rplX (50S ribosomal protein L24), Citrobacter rodentium

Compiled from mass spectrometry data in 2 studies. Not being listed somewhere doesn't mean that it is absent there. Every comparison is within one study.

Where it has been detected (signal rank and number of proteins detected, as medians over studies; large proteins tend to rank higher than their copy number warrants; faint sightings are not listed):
* colon epithelium (Mus musculus with Citrobacter rodentium): rank 3200 of 6300 (1 study)

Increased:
* EpCAM+ colonic epithelial cells sorted from distal colon of C57BL/6 mice; wild-type C. rodentium-attached cells (6 dpi) vs uninfected: 20-fold (n=3)
* EpCAM+ colonic epithelial cells sorted from distal colon of C57BL/6 mice; CRM12 C. rodentium-attached cells (6 dpi) vs uninfected: 6.6-fold (n=3)
* EpCAM+ colonic epithelial cells sorted from distal colon of C57BL/6 mice; C. rodentium-attached vs non-attached cells, wild-type infection at 6 dpi: 9-fold (n=3)
* EpCAM+ colonic epithelial cells sorted from distal colon of C57BL/6 mice; C. rodentium-attached vs non-attached cells, CRM12 infection at 6 dpi: 3.3-fold (n=3)